SM 40:0

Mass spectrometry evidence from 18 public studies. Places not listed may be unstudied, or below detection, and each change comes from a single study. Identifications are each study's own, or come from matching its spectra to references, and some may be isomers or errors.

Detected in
  blood plasma (Homo sapiens) [5 studies]
  sciatic nerve (Mus musculus) [3 studies]
  blood plasma (Mus musculus) [2 studies]
  eggs (Aedes albopictus) [1 study]
  Huh-7 Lok cells (Homo sapiens) [1 study]
  GSC 8-11 cells (Homo sapiens) [1 study]
  pancreatic cyst fluid (Homo sapiens) [1 study]
  skeletal muscle (Homo sapiens) [1 study]
  muscle (Homo sapiens) [1 study]
  umbilical cord blood plasma (Homo sapiens) [1 study]
  cord blood plasma (Homo sapiens) [1 study]
  adipose stem cells (Homo sapiens) [1 study]
  A549 cells (Homo sapiens) [1 study]
  kidney (Mus musculus) [1 study]
  dorsal root ganglion (Mus musculus) [1 study]
  macrophages (Mus musculus) [1 study]
  lung airways (Mus musculus) [1 study]
  liver (Mus musculus) [1 study]
  blood plasma (Rattus norvegicus) [1 study]
  supraspinatus muscle (Rattus norvegicus) [1 study]

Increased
  high-fat diet vs control diet, at 16 weeks [blood plasma of male C57BL/6 mice]: 2.4-fold (n=10)
  high-fat diet vs control diet, at 24 weeks [blood plasma of male C57BL/6 mice]: 1.8-fold (n=8)

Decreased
  db/db diabetic vs db/m control [blood plasma of mice]: 2.2-fold (n=5)
  diet reversal to 10% fat vs continued high-fat diet, both with streptozotocin, at 24 weeks [blood plasma of male C57BL/6 mice]: 2.8-fold (n=9)

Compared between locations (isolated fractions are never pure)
  cord blood vs first trimester maternal plasma [Homo sapiens]: 2.3-fold higher (n=44)